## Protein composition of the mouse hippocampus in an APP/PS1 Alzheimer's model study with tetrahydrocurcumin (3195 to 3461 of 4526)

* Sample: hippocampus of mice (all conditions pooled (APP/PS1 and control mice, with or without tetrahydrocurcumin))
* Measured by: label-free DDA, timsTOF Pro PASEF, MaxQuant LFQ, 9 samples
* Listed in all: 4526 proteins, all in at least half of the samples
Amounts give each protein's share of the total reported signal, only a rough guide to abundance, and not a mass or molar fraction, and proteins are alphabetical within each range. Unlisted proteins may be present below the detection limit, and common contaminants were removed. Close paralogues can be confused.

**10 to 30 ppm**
Aacs (Acetoacetyl-CoA synthetase); Abca2 (ATP-binding cassette sub-family A member 2); Abcf3 (ATP-binding cassette sub-family F member 3); Abhd3 (Phospholipase ABHD3); Acbd5 (Acyl-CoA-binding domain-containing protein 5); Acyp2 (Acylphosphatase-2); Adcy3 (Adenylate cyclase type 3); Ago1 (Protein argonaute-1); Ahi1 (Jouberin); Akr1b7 (Aldo-keto reductase family 1 member B7); Akr1b8 (Aldose reductase-related protein 2); Anapc1 (Anaphase-promoting complex subunit 1); Ankib1 (Ankyrin repeat and IBR domain-containing protein 1); Ankrd13d (Ankyrin repeat domain-containing protein 13D); Ankrd46 (Ankyrin repeat domain-containing protein 46); Ap3s2 (AP-3 complex subunit sigma-2); Araf (Serine/threonine-protein kinase A-Raf); Arhgef1 (Rho guanine nucleotide exchange factor 1).
Arl6ip1 (ADP-ribosylation factor-like protein 6-interacting protein 1); Arpin (Arpin); As3mt (Arsenite methyltransferase); Aspscr1 (Tether containing UBX domain for GLUT4); Atxn7l3b (Ataxin-7-like protein 3B); B3glct (Beta-1,3-glucosyltransferase); Bax (Apoptosis regulator BAX); Becn1 (Beclin-1); Borcs7 (BLOC-1-related complex subunit 7); Bsdc1 (BSD domain-containing protein 1); Bzw2 (eIF5-mimic protein 1); C2cd4c (C2 calcium-dependent domain-containing protein 4C); C2cd5 (C2 domain-containing protein 5); Carm1 (Histone-arginine methyltransferase CARM1); Carmil2 (Capping protein, Arp2/3 and myosin-I linker protein 2); Ccdc51 (Mitochondrial potassium channel); Ccdc92 (Coiled-coil domain-containing protein 92); Ccdc93 (Coiled-coil domain-containing protein 93).
Ccm2 (Cerebral cavernous malformations protein 2 homolog); Cdh8 (Cadherin-8); Cdk18 (Cyclin-dependent kinase 18); Cdk5rap3 (CDK5 regulatory subunit-associated protein 3); Cert1 (Ceramide transfer protein); Cherp (Calcium homeostasis endoplasmic reticulum protein); Chkb (Choline/ethanolamine kinase); Chmp7 (Charged multivesicular body protein 7); Chrm3 (Muscarinic acetylcholine receptor M3); Clns1a (Methylosome subunit pICln); Cnnm2 (Metal transporter CNNM2); Cnnm3 (Metal transporter CNNM3); Cnot2 (CCR4-NOT transcription complex subunit 2); Cog5 (Conserved oligomeric Golgi complex subunit 5); Col18a1 (Collagen alpha-1(XVIII) chain); Commd8 (COMM domain-containing protein 8); Cpsf7 (Cleavage and polyadenylation specificity factor subunit 7); Cstf1 (Cleavage stimulation factor subunit 1).
Ctsf (Cathepsin F); Ctss (Cathepsin S); Cutc (Copper homeostasis protein cutC homolog); Cyth1 (Cytohesin-1); Dcc (Netrin receptor DCC); Ddx3y (ATP-dependent RNA helicase DDX3Y); Degs1 (Sphingolipid delta(4)-desaturase DES1); Dhrs4 (Dehydrogenase/reductase SDR family member 4); Dhrs7 (Dehydrogenase/reductase SDR family member 7); Dnajb2 (DnaJ homolog subfamily B member 2); Dnajc16 (DnaJ homolog subfamily C member 16); Dnajc3 (DnaJ homolog subfamily C member 3); Doc2a (Double C2-like domain-containing protein alpha); Dtd2 (D-aminoacyl-tRNA deacylase 2); Efnb3 (Ephrin-B3); Eif2b4 (Translation initiation factor eIF2B subunit delta); Eif6 (Eukaryotic translation initiation factor 6); Elavl2 (ELAV-like protein 2).
Elp4 (Elongator complex protein 4); Enpp5 (Ectonucleotide pyrophosphatase/phosphodiesterase family member 5); Epha7 (Ephrin type-A receptor 7); Erlin1 (Erlin-1); Evl (Ena/VASP-like protein); Faim (Fas apoptotic inhibitory molecule 1); Fam234b (Protein FAM234B); Fam98a (Protein FAM98A); Fbxo6 (F-box only protein 6); Fgfr1op2 (FGFR1 oncogene partner 2 homolog); Fhip1b (FHF complex subunit HOOK-interacting protein 1B); Fhip2a (FHF complex subunit HOOK interacting protein 2A); Fibp (Acidic fibroblast growth factor intracellular-binding protein); Frmpd4 (FERM and PDZ domain-containing protein 4); Gabra2 (Gamma-aminobutyric acid receptor subunit alpha-2); Gabra4 (Gamma-aminobutyric acid receptor subunit alpha-4); Galk2 (N-acetylgalactosamine kinase); Gan (Gigaxonin).
Garem1 (GRB2-associated and regulator of MAPK protein); Gc (Vitamin D-binding protein); Get4 (Golgi to ER traffic protein 4 homolog); Ggact (Gamma-glutamylaminecyclotransferase); Ggps1 (Geranylgeranyl pyrophosphate synthase); Glrx2 (Glutaredoxin-2, mitochondrial); Gng13 (Guanine nucleotide-binding protein G(I)/G(S)/G(O) subunit gamma-13); Gpr37 (Prosaposin receptor GPR37); Gria4 (Glutamate receptor 4); Grk3 (G protein-coupled receptor kinase 3); Gspt2 (Eukaryotic peptide chain release factor GTP-binding subunit ERF3B); H1-4 (Histone H1.4); Hs1bp3 (HCLS1-binding protein 3); Hspb1 (Heat shock protein beta-1); Htatsf1 (17S U2 SnRNP complex component HTATSF1); Htra1 (Serine protease HTRA1); Ighm (Immunoglobulin heavy constant mu); Igsf21 (Immunoglobulin superfamily member 21).
Inpp5f (Phosphatidylinositide phosphatase SAC2); Isca2 (Iron-sulfur cluster assembly 2 homolog, mitochondrial); Ist1 (IST1 homolog); Itga6 (Integrin alpha-6); Itgam (Integrin alpha-M); Itpk1 (Inositol-tetrakisphosphate 1-kinase); Jam3 (Junctional adhesion molecule C); Jmy (Junction-mediating and -regulatory protein); Jph4 (Junctophilin-4); Kcnn2 (Small conductance calcium-activated potassium channel protein 2); Kdsr (3-ketodihydrosphingosine reductase); Klc4 (Kinesin light chain 4); Lama4 (Laminin subunit alpha-4); Lamp1 (Lysosome-associated membrane glycoprotein 1); Lamtor2 (Ragulator complex protein LAMTOR2); Lamtor3 (Ragulator complex protein LAMTOR3); Lrfn1 (Leucine-rich repeat and fibronectin type III domain-containing protein 1); Lrpap1 (Alpha-2-macroglobulin receptor-associated protein).
Lrrc40 (Leucine-rich repeat-containing protein 40); Macrod2 (ADP-ribose glycohydrolase MACROD2); Map4k3 (Mitogen-activated protein kinase kinase kinase kinase 3); Mark4 (MAP/microtubule affinity-regulating kinase 4); Mars2 (Methionine--tRNA ligase, mitochondrial); Mavs (Mitochondrial antiviral-signaling protein); Mgrn1 (E3 ubiquitin-protein ligase MGRN1); Mindy1 (Ubiquitin carboxyl-terminal hydrolase MINDY-1); Mix23 (Protein MIX23); Mlc1 (Membrane protein MLC1); Mrpl12 (Large ribosomal subunit protein bL12m); Mrpl23 (Large ribosomal subunit protein uL23m); Mrpl3 (Large ribosomal subunit protein uL3m); Mrps11 (Small ribosomal subunit protein uS11m); Mrps35 (Small ribosomal subunit protein mS35); Mtmr3 (Phosphatidylinositol-3,5-bisphosphate 3-phosphatase MTMR3); Myadm (Myeloid-associated differentiation marker); Mybbp1a (Myb-binding protein 1A).
Nacad (NAC-alpha domain-containing protein 1); Naprt (Nicotinate phosphoribosyltransferase); Ndufaf1 (Complex I intermediate-associated protein 30, mitochondrial); Ndufaf4 (NADH dehydrogenase [ubiquinone] 1 alpha subcomplex assembly factor 4); Nherf2 (Na(+)/H(+) exchange regulatory cofactor NHE-RF2); Nlrx1 (NLR family member X1); Nt5c3a (Cytosolic 5'-nucleotidase 3A); Nt5c3b (7-methylguanosine phosphate-specific 5'-nucleotidase); Nucb2 (Nucleobindin-2); Nudcd1 (NudC domain-containing protein 1); Nup214 (Nuclear pore complex protein Nup214); Nup85 (Nuclear pore complex protein Nup85); Odr4 (Protein odr-4 homolog); Ogfrl1 (Opioid growth factor receptor-like protein 1); Ophn1 (Oligophrenin-1); Oxsm (3-oxoacyl-[acyl-carrier-protein] synthase, mitochondrial); P01864 (Ig gamma-2A chain C region secreted form); Pacsin3 (Protein kinase C and casein kinase II substrate protein 3).
Paox (Peroxisomal N(1)-acetyl-spermine/spermidine oxidase); Pars2 (Probable proline--tRNA ligase, mitochondrial); Pdcd5 (Programmed cell death protein 5); Pdzd8 (PDZ domain-containing protein 8); Pgam2 (Phosphoglycerate mutase 2); Pgap1 (GPI inositol-deacylase); Pik3cb (Phosphatidylinositol 4,5-bisphosphate 3-kinase catalytic subunit beta isoform); Pla2g7 (Platelet-activating factor acetylhydrolase); Plekhg5 (Pleckstrin homology domain-containing family G member 5); Pmm2 (Phosphomannomutase 2); Pnn (Pinin); Polr2b (DNA-directed RNA polymerase II subunit RPB2); Ppox (Protoporphyrinogen oxidase); Ppp1r16a (Protein phosphatase 1 regulatory subunit 16A); Ppp1r8 (Nuclear inhibitor of protein phosphatase 1); Ppp2r2b (Serine/threonine-protein phosphatase 2A 55 kDa regulatory subunit B beta isoform); Praf2 (PRA1 family protein 2); Prelid3a (PRELI domain containing protein 3A).
Prkaa2 (5'-AMP-activated protein kinase catalytic subunit alpha-2); Prmt8 (Protein arginine N-methyltransferase 8); Prpf31 (U4/U6 small nuclear ribonucleoprotein Prp31); Ptn (Pleiotrophin); Pum2 (Pumilio homolog 2); Q9CYS6 (Uncharacterized protein C2orf72 homolog); Rabepk (Rab9 effector protein with kelch motifs); Rbsn (Rabenosyn-5); Rcc1 (Regulator of chromosome condensation); Rcn1 (Reticulocalbin-1); Retreg3 (Reticulophagy regulator 3); Rgs12 (Regulator of G-protein signaling 12); Rilpl1 (RILP-like protein 1); Rmdn1 (Regulator of microtubule dynamics protein 1); Rnf112 (RING finger protein 112); Rnf157 (E3 ubiquitin ligase Rnf157); Rpl14 (Large ribosomal subunit protein eL14); Rpl28 (Large ribosomal subunit protein eL28).
Rps26 (Small ribosomal subunit protein eS26); Rps6kc1 (Ribosomal protein S6 kinase delta-1); Rraga (Ras-related GTP-binding protein A); Rufy1 (RUN and FYVE domain-containing protein 1); Sardh (Sarcosine dehydrogenase, mitochondrial); Sarnp (SAP domain-containing ribonucleoprotein); Sars2 (Serine--tRNA ligase, mitochondrial); Sec63 (Translocation protein SEC63 homolog); Selenof (Selenoprotein F); Serpine2 (Glia-derived nexin); Slc1a1 (Excitatory amino acid transporter 3); Slc25a18 (Mitochondrial glutamate carrier 2); Smarcb1 (SWI/SNF-related matrix-associated actin-dependent regulator of chromatin subfamily B member 1); Smc1a (Structural maintenance of chromosomes protein 1A); Snrnp40 (U5 small nuclear ribonucleoprotein 40 kDa protein); Snw1 (SNW domain-containing protein 1); Snx3 (Sorting nexin-3); Son (Protein SON).
Sorcs3 (VPS10 domain-containing receptor SorCS3); Spcs2 (Signal peptidase complex subunit 2); Spire1 (Protein spire homolog 1); Sra1 (Steroid receptor RNA activator 1); Srprb (Signal recognition particle receptor subunit beta); Srrm1 (Serine/arginine repetitive matrix protein 1); Srsf10 (Serine/arginine-rich splicing factor 10); Ssrp1 (FACT complex subunit SSRP1); Stxbp6 (Syntaxin-binding protein 6); Sumo2 (Small ubiquitin-related modifier 2); Svop (Synaptic vesicle 2-related protein); Syt11 (Synaptotagmin-11); Tacc1 (Transforming acidic coiled-coil-containing protein 1); Taok2 (Serine/threonine-protein kinase TAO2); Tars2 (Threonine--tRNA ligase, mitochondrial); Tatdn1 (Deoxyribonuclease TATDN1); Tbc1d9b (TBC1 domain family member 9B); Tbl1xr1 (F-box-like/WD repeat-containing protein TBL1XR1).
Thbs4 (Thrombospondin-4); Thra (Thyroid hormone receptor alpha); Tia1 (Cytotoxic granule associated RNA binding protein TIA1); Tmod1 (Tropomodulin-1); Tmx1 (Thioredoxin-related transmembrane protein 1); Tnfrsf21 (Tumor necrosis factor receptor superfamily member 21); Tomm20 (Mitochondrial import receptor subunit TOM20 homolog); Tor1aip1 (Torsin-1A-interacting protein 1); Tpd52l1 (Tumor protein D53); Tra2a (Transformer-2 protein homolog alpha); Ttpal (Alpha-tocopherol transfer protein-like); Tubgcp3 (Gamma-tubulin complex component 3); U2af1 (Splicing factor U2AF 35 kDa subunit); Ube2f (NEDD8-conjugating enzyme UBE2F); Ube3b (Ubiquitin-protein ligase E3B); Ubp1 (Upstream-binding protein 1); Ubqln4 (Ubiquilin-4); Ubr2 (E3 ubiquitin-protein ligase UBR2).
Ubtf (Nucleolar transcription factor 1); Ubxn7 (UBX domain-containing protein 7); Uckl1 (Uridine-cytidine kinase-like 1); Ulk3 (Serine/threonine-protein kinase ULK3); Unc80 (Protein unc-80 homolog); Usp10 (Ubiquitin carboxyl-terminal hydrolase 10); Wbp2 (WW domain-binding protein 2); Wdr45b (WD repeat domain phosphoinositide-interacting protein 3); Wdr59 (GATOR2 complex protein WDR59); Wdr6 (tRNA (34-2'-O)-methyltransferase regulator WDR6); Wdr91 (WD repeat-containing protein 91); Xpnpep3 (Xaa-Pro aminopeptidase 3); Xrn2 (5'-3' exoribonuclease 2); Zdhhc5 (Palmitoyltransferase ZDHHC5); Znf365 (Protein ZNF365).